# COPG1 Coatomer subunit gamma, Macaca fascicularis [A0A7N9IH35]

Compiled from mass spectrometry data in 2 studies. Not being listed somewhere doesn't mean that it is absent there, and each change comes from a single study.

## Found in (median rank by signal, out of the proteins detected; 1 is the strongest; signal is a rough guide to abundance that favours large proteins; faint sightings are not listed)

liver [#940 of 4300 (1 study)]
spinal cord [#1500 of 5200 (1 study)]
cerebral cortex [#1800 of 5300 (1 study)]